**Zymomonas mobilis 5-formyltetrahydrofolate cyclo-ligase (ZMO0215)**

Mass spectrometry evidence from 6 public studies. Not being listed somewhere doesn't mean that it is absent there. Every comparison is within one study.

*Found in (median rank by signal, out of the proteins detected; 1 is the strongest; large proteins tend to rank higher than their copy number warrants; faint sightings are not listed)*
- cultured cells: rank 740 of 1500 (6 studies, 510 to 920)

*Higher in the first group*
- oxygen exposure for 30 min vs anaerobic time zero, in Zymomonas mobilis ZM4 cultures in minimal glucose medium: 1.5× (n=3)
- oxygen exposure for 60 min vs anaerobic time zero, in Zymomonas mobilis ZM4 cultures in minimal glucose medium: 1.6× (n=3)
- oxygen exposure for 120 min vs anaerobic time zero, in Zymomonas mobilis ZM4 cultures in minimal glucose medium: 1.5× (n=3)
- cellobiose-adapted growth vs glucose growth, in extracellular fraction (culture supernatant) of Zymomonas mobilis ZM4 expressing Caulobacter crescentus glycosyl hydrolase GH3: 1.8× (n=3)
- aerobic vs anaerobic growth, rich medium, growth phase, in Zymomonas mobilis ZM4 cells grown in rich medium with glucose: 2.9× (n=3)
- aerobic vs anaerobic growth, rich medium, stationary phase, in Zymomonas mobilis ZM4 cells grown in rich medium with glucose: 3× (n=3)
- 6 h vs first sample during ammonium-limited shift to N2 fixation, in anaerobic minimal-medium cultures of Zymomonas mobilis ZM4 grown on glucose: 1.9× (n=3)
- 0.8 M ethanol vs untreated minimal medium, in Zymomonas mobilis ZM4 cultures grown anaerobically: 1.6× (n=3)
- 0.1 M isobutanol vs untreated minimal medium, in Zymomonas mobilis ZM4 cultures grown anaerobically: 2× (n=4)
- 0.15 M isobutanol vs untreated minimal medium, in Zymomonas mobilis ZM4 cultures grown anaerobically: 2.9× (n=4)